PF3D7_0520300 (U6 snRNA-associated Sm-like protein LSm2) in Plasmodium falciparum [Q8I3Q7]

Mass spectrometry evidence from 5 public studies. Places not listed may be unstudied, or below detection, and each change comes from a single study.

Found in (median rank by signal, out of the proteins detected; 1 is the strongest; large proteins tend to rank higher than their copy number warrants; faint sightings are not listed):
- stage V gametocytes; rank 410 of 2300 (1 study)
- cultured cells; rank 790 of 3800 (2 studies, 700 to 880)
- asexual blood stage (Plasmodium falciparum with Homo sapiens); rank 1200 of 5900 (1 study)
- gametocytes; rank 1800 of 4300 (1 study)

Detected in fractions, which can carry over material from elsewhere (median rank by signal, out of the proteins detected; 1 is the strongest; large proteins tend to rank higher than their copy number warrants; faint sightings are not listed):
- gametocytes, 45-60% sucrose fraction; rank 440 of 1700 (1 study)
- gametocytes, 35-45% sucrose fraction; rank 490 of 1700 (1 study)